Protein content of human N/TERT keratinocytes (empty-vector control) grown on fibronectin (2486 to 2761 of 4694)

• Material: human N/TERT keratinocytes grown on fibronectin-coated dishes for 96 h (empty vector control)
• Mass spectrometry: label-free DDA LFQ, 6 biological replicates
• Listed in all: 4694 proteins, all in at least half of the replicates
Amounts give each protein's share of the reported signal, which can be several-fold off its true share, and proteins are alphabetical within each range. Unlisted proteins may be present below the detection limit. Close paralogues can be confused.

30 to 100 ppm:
• ADPGK (ADP-dependent glucokinase)
• ALDH4A1 (Delta-1-pyrroline-5-carboxylate dehydrogenase, mitochondrial)
• ATP1B1 (Sodium/potassium-transporting ATPase subunit beta-1)
• ATP6V0A1 (V-type proton ATPase 116 kDa subunit a 1)
• ATXN2 (Ataxin-2)
• CBFB (Core-binding factor subunit beta)
• CD63 (CD63 antigen)
• CERS2 (Ceramide synthase 2)
• CHP1 (Calcineurin B homologous protein 1)
• COMMD4 (COMM domain-containing protein 4)
• COMMD9 (COMM domain-containing protein 9)
• CORO2A (Coronin-2A)
• DDI2 (Protein DDI1 homolog 2)
• DHPS (Deoxyhypusine synthase)
• DNPH1 (5-hydroxymethyl-dUMP N-hydrolase)
• DPH5 (Diphthine methyl ester synthase)
• EEFSEC (Selenocysteine-specific elongation factor)
• EXOC2 (Exocyst complex component 2)
• EXOC3 (Exocyst complex component 3)
• FECH (Ferrochelatase, mitochondrial)
• FIS1 (Mitochondrial fission 1 protein)
• GTPBP1 (GTP-binding protein 1)
• IVD (Isovaleryl-CoA dehydrogenase, mitochondrial)
• MAPKAPK3 (MAP kinase-activated protein kinase 3)
• MRPL49 (Large ribosomal subunit protein mL49)
• MRPS16 (Small ribosomal subunit protein bS16m)
• MTX1 (Metaxin-1)
• NME7 (Nucleoside diphosphate kinase homolog 7)
• NUDT9 (ADP-ribose pyrophosphatase, mitochondrial)
• NUMB (Protein numb homolog)
• NXF1 (Nuclear RNA export factor 1)
• PPAN (Suppressor of SWI4 1 homolog)
• PPCS (Phosphopantothenate--cysteine ligase)
• PRORP (Mitochondrial ribonuclease P catalytic subunit)
• PSME4 (Proteasome activator complex subunit 4)
• PUS1 (Pseudouridylate synthase 1 homolog)
• QNG1 (Queuosine 5'-phosphate N-glycosylase/hydrolase)
• RCL1 (RNA 3'-terminal phosphate cyclase-like protein)
• RNF126 (E3 ubiquitin-protein ligase RNF126)
• RRP1 (Ribosomal RNA processing protein 1 homolog A)
• SCO1 (Protein SCO1 homolog, mitochondrial)
• SEC24A (Protein transport protein Sec24A)
• SHPK (Sedoheptulokinase)
• TMTC3 (Protein O-mannosyl-transferase TMTC3)
• TOLLIP (Toll-interacting protein)
• TOMM20 (Mitochondrial import receptor subunit TOM20 homolog)
• TPD52 (Tumor protein D52)
• TRIP4 (Activating signal cointegrator 1)
• TRMT5 (tRNA (guanine(37)-N(1))-methyltransferase)
• WDR4 (tRNA (guanine-N(7)-)-methyltransferase non-catalytic subunit WDR4)
• WDR44 (WD repeat-containing protein 44)
• WDR5 (WD repeat-containing protein 5)
• ZNF622 (Cytoplasmic 60S subunit biogenesis factor ZNF622)

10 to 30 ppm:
• ABHD11 (sn-1-specific diacylglycerol lipase ABHD11)
• ACTR10 (Actin-related protein 10)
• ACTR1B (Beta-centractin)
• ADD1 (Alpha-adducin)
• ADPRS (ADP-ribosylhydrolase ARH3)
• AGFG1 (Arf-GAP domain and FG repeat-containing protein 1)
• AHCTF1 (Protein ELYS)
• ALDH2 (Aldehyde dehydrogenase, mitochondrial)
• ALG5 (Dolichyl-phosphate beta-glucosyltransferase)
• ANKLE2 (Ankyrin repeat and LEM domain-containing protein 2)
• APPL1 (DCC-interacting protein 13-alpha)
• ARFGAP3 (ADP-ribosylation factor GTPase-activating protein 3)
• ARFGEF2 (Brefeldin A-inhibited guanine nucleotide-exchange protein 2)
• ARMC1 (Armadillo repeat-containing protein 1)
• ARMC6 (Armadillo repeat-containing protein 6)
• ARPC1A (Actin-related protein 2/3 complex subunit 1A)
• ASAH1 (Acid ceramidase)
• ASAP2 (Arf-GAP with SH3 domain, ANK repeat and PH domain-containing protein 2)
• ATP2C1 (Calcium-transporting ATPase type 2C member 1)
• ATP6V1G1 (V-type proton ATPase subunit G 1)
• BACC1 (BPTF-associated chromatin complex component 1)
• BID (BH3-interacting domain death agonist)
• BRCC3 (Lys-63-specific deubiquitinase BRCC36)
• BROX (BRO1 domain-containing protein BROX)
• BUD31 (Protein BUD31 homolog)
• CARS2 (Probable cysteine--tRNA ligase, mitochondrial)
• CASK (Peripheral plasma membrane protein CASK)
• CASP4 (Caspase-4)
• CASP8 (Caspase-8)
• CAV2 (Caveolin-2)
• CBX1 (Chromobox protein homolog 1)
• CCDC22 (Coiled-coil domain-containing protein 22)
• CDC20 (Cell division cycle protein 20 homolog)
• CDC23 (Cell division cycle protein 23 homolog)
• CDH3 (Cadherin-3)
• CHCHD4 (Mitochondrial intermembrane space import and assembly protein 40)
• CHCHD6 (MICOS complex subunit MIC25)
• CLASP2 (CLIP-associating protein 1)
• COA3 (Cytochrome c oxidase assembly factor 3 homolog, mitochondrial)
• COG3 (Conserved oligomeric Golgi complex subunit 3)
• CPSF7 (Cleavage and polyadenylation specificity factor subunit 7)
• CPT2 (Carnitine O-palmitoyltransferase 2, mitochondrial)
• CTNNA2 (Catenin alpha-2)
• CUL5 (Cullin-5)
• CWF19L1 (CWF19-like protein 1)
• DBR1 (Lariat debranching enzyme)
• DDRGK1 (DDRGK domain-containing protein 1)
• DDX24 (ATP-dependent RNA helicase DDX24)
• DHX38 (Pre-mRNA-splicing factor ATP-dependent RNA helicase PRP16)
• DIS3L2 (DIS3-like exonuclease 2)
• DLGAP4 (Disks large-associated protein 4)
• DR1 (Protein Dr1)
• EIF2D (Eukaryotic translation initiation factor 2D)
• EIPR1 (EARP and GARP complex-interacting protein 1)
• ELMO3 (Engulfment and cell motility protein 3)
• EMC7 (Endoplasmic reticulum membrane protein complex subunit 7)
• EMC8 (ER membrane protein complex subunit 8)
• EXOC1 (Exocyst complex component 1)
• EXOSC4 (Exosome complex component RRP41)
• EXOSC7 (Exosome complex component RRP42)
• FADD (FAS-associated death domain protein)
• FAM83B (Protein FAM83B)
• FANCI (Fanconi anemia group I protein)
• FBXL18 (F-box/LRR-repeat protein 18)
• FIP1L1 (Pre-mRNA 3'-end-processing factor FIP1)
• FKBP11 (Peptidyl-prolyl cis-trans isomerase FKBP11)
• GAK (Cyclin-G-associated kinase)
• GATAD2B (Transcriptional repressor p66-beta)
• GCDH (Glutaryl-CoA dehydrogenase, mitochondrial)
• GCSH (Glycine cleavage system H protein, mitochondrial)
• GLMN (Glomulin)
• GNAQ (Guanine nucleotide-binding protein G(q) subunit alpha)
• GPKOW (G-patch domain and KOW motifs-containing protein)
• GSK3A (Glycogen synthase kinase-3 alpha)
• GTF2F1 (General transcription factor IIF subunit 1)
• GUK1 (Guanylate kinase)
• H1-10 (Histone H1.10)
• H2AC6/H2AC25/H2AC4/… (Histone H2A type 1-C)
• HACD2 (Very-long-chain (3R)-3-hydroxyacyl-CoA dehydratase 2)
• HCCS (Holocytochrome c-type synthase)
• HEXIM1 (Protein HEXIM1)
• HMGA2 (High mobility group protein HMGI-C)
• IAH1 (Isoamyl acetate-hydrolyzing esterase 1 homolog)
• IGBP1 (Immunoglobulin-binding protein 1)
• INF2 (Inverted formin-2)
• IRF3 (Interferon regulatory factor 3)
• ISCU (Iron-sulfur cluster assembly enzyme ISCU)
• ISOC2 (Isochorismatase domain-containing protein 2)
• ITGA5 (Integrin alpha-5)
• K7EQZ3 (Kunitz-type protease inhibitor 2)
• KGD4 (Alpha-ketoglutarate dehydrogenase component 4)
• KTI12 (Protein KTI12 homolog)
• LARP4B (La-related protein 4B)
• LAS1L (Ribosomal biogenesis protein LAS1L)
• LLGL1 (Lethal(2) giant larvae protein homolog 1)
• LRRC8A (Volume-regulated anion channel subunit LRRC8A)
• LRRFIP2 (Leucine-rich repeat flightless-interacting protein 2)
• LSM14B (Protein LSM14 homolog B)
• MAP2K3 (Dual specificity mitogen-activated protein kinase kinase 3)
• MAP3K20 (Mitogen-activated protein kinase kinase kinase 20)
• MBOAT7 (Membrane-bound acylglycerophosphatidylinositol O-acyltransferase MBOAT7)
• MGAT1 (Alpha-1,3-mannosyl-glycoprotein 2-beta-N-acetylglucosaminyltransferase)
• MLKL (Mixed lineage kinase domain-like protein)
• MMAB (Corrinoid adenosyltransferase MMAB)
• MRPL15 (Large ribosomal subunit protein uL15m)
• MRPL17 (Large ribosomal subunit protein bL17m)
• MRPL2 (Large ribosomal subunit protein uL2m)
• MRPL38 (Large ribosomal subunit protein mL38)
• MRPL47 (Large ribosomal subunit protein uL29m)
• MRPL53 (Large ribosomal subunit protein mL53)
• MRPS12 (Small ribosomal subunit protein uS12m)
• MRPS23 (Small ribosomal subunit protein mS23)
• MST1R (Macrophage-stimulating protein receptor)
• MT-ATP6 (ATP synthase F(0) complex subunit a)
• MT-CO1 (Cytochrome c oxidase subunit 1)
• NDUFAF4 (NADH dehydrogenase [ubiquinone] 1 alpha subcomplex assembly factor 4)
• NDUFB9 (NADH dehydrogenase [ubiquinone] 1 beta subcomplex subunit 9)
• NEDD1 (Protein NEDD1)
• NFKB2 (Nuclear factor NF-kappa-B p100 subunit)
• NIPSNAP2 (Protein NipSnap homolog 2)
• NOL9 (Polynucleotide 5'-hydroxyl-kinase NOL9)
• NOTCH1 (Neurogenic locus notch homolog protein 1)
• NT5DC3 (5'-nucleotidase domain-containing protein 3)
• NUDCD2 (NudC domain-containing protein 2)
• NUDCD3 (NudC domain-containing protein 3)
• NUDT15 (Nucleotide triphosphate diphosphatase NUDT15)
• NUDT19 (Acyl-coenzyme A diphosphatase NUDT19)
• NUDT2 (Bis(5'-nucleosyl)-tetraphosphatase [asymmetrical])
• NUDT4/NUDT11/NUDT10 (Diphosphoinositol polyphosphate phosphohydrolase 2)
• NUP188 (Nucleoporin NUP188)
• OCRL (Inositol polyphosphate 5-phosphatase OCRL)
• OGFOD1 (Prolyl 3-hydroxylase OGFOD1)
• OPLAH (5-oxoprolinase)
• OSBPL10 (Oxysterol-binding protein-related protein 10)
• PAF1 (RNA polymerase II-associated factor 1 homolog)
• PAK1IP1 (p21-activated protein kinase-interacting protein 1)
• PARN (Poly(A)-specific ribonuclease PARN)
• PATL1 (Protein PAT1 homolog 1)
• PCID2 (PCI domain-containing protein 2)
• PDHX (Pyruvate dehydrogenase protein X component, mitochondrial)
• PEX3 (Peroxisomal biogenesis factor 3)
• PGRMC2 (Membrane-associated progesterone receptor component 2)
• PIK3C2A (Phosphatidylinositol 4-phosphate 3-kinase C2 domain-containing subunit alpha)
• PIR (Pirin)
• PNO1 (RNA-binding protein PNO1)
• POLE3 (DNA polymerase epsilon subunit 3)
• POLR1B (DNA-directed RNA polymerase I subunit RPA2)
• PPIC (Peptidyl-prolyl cis-trans isomerase C)
• PPIE (Peptidyl-prolyl cis-trans isomerase E)
• PPM1A (Protein phosphatase 1A)
• PPP1R2/PPP1R2B (Protein phosphatase inhibitor 2)
• PPWD1 (Peptidylprolyl isomerase domain and WD repeat-containing protein 1)
• PREB (Guanine nucleotide-exchange factor SEC12)
• PRKCD (Protein kinase C delta type)
• PRKD2 (Serine/threonine-protein kinase D2)
• PRKRA (Interferon-inducible double-stranded RNA-dependent protein kinase activator A)
• PSMG2 (Proteasome assembly chaperone 2)
• PYCR3 (Pyrroline-5-carboxylate reductase 3)
• QRICH1 (Transcriptional regulator QRICH1)
• QTRT1 (Queuine tRNA-ribosyltransferase catalytic subunit 1)
• RAB13 (Ras-related protein Rab-13)
• RABGAP1 (Rab GTPase-activating protein 1)
• RABL6 (Rab-like protein 6)
• RAD21 (Double-strand-break repair protein rad21 homolog)
• RBM26 (RNA-binding protein 26)
• RBM27 (RNA-binding protein 27)
• RBMS2 (RNA-binding motif, single-stranded-interacting protein 2)
• RER1 (Protein RER1)
• RIF1 (Telomere-associated protein RIF1)
• RMDN1 (Regulator of microtubule dynamics protein 1)
• RNF213 (E3 ubiquitin-protein ligase RNF213)
• RNMT (mRNA cap guanine-N(7) methyltransferase)
• RRAGA/RRAGB (Ras-related GTP-binding protein A)
• RRAS2 (Ras-related protein R-Ras2)
• RRP9 (U3 small nucleolar RNA-interacting protein 2)
• RTF2 (Replication termination factor 2)
• RTN3 (Reticulon-3)
• SCYL2 (SCY1-like protein 2)
• SDF2 (Stromal cell-derived factor 2)
• SETD7 (Histone-lysine N-methyltransferase SETD7)
• SIL1 (Nucleotide exchange factor SIL1)
• SLC16A3 (Monocarboxylate transporter 4)
• SLC25A12 (Electrogenic aspartate/glutamate antiporter SLC25A12, mitochondrial)
• SLC7A1 (High affinity cationic amino acid transporter 1)
• SMAD4 (Mothers against decapentaplegic homolog 4)
• SMARCD2 (SWI/SNF-related matrix-associated actin-dependent regulator of chromatin subfamily D member 2)
• SMCHD1 (Structural maintenance of chromosomes flexible hinge domain-containing protein 1)
• SMNDC1 (Survival of motor neuron-related-splicing factor 30)
• SMYD5 (Protein-lysine N-trimethyltransferase SMYD5)
• SORBS3 (Vinexin)
• SRSF4 (Serine/arginine-rich splicing factor 4)
• SSH3 (Protein phosphatase Slingshot homolog 3)
• STAM2 (Signal transducing adapter molecule 2)
• STK39 (STE20/SPS1-related proline-alanine-rich protein kinase)
• STXBP3 (Syntaxin-binding protein 3)
• SYNE2 (Nesprin-2)
• TANGO6 (Transport and Golgi organization protein 6 homolog)
• TBC1D5 (TBC1 domain family member 5)
• THOC5 (THO complex subunit 5)
• THYN1 (Thymocyte nuclear protein 1)
• TIMM23/TIMM23B (Mitochondrial import inner membrane translocase subunit Tim23)
• TK1 (Thymidine kinase, cytosolic)
• TKFC (Triokinase/FMN cyclase)
• TM9SF1 (Transmembrane 9 superfamily member 1)
• TMED4 (Transmembrane emp24 domain-containing protein 4)
• TRIM32 (E3 ubiquitin-protein ligase TRIM32)
• TRMT61A (tRNA (adenine(58)-N(1))-methyltransferase catalytic subunit TRMT61A)
• TSPYL1 (Testis-specific Y-encoded-like protein 1)
• TTC4 (Tetratricopeptide repeat protein 4)
• UBR5 (E3 ubiquitin-protein ligase UBR5)
• UBXN7 (UBX domain-containing protein 7)
• UPF2 (Regulator of nonsense transcripts 2)
• UQCC1 (Ubiquinol-cytochrome c reductase complex assembly factor 1)
• USP4 (Ubiquitin carboxyl-terminal hydrolase 4)
• VAC14 (Protein VAC14 homolog)
• VPS25 (Vacuolar protein-sorting-associated protein 25)
• WASF2 (Actin-binding protein WASF2)
• WBP11 (WW domain-binding protein 11)
• WDHD1 (WD repeat and HMG-box DNA-binding protein 1)
• WDR26 (WD repeat-containing protein 26)
• WDR46 (WD repeat-containing protein 46)
• YY1 (Transcriptional repressor protein YY1)
• ZC3H18 (Zinc finger CCCH domain-containing protein 18)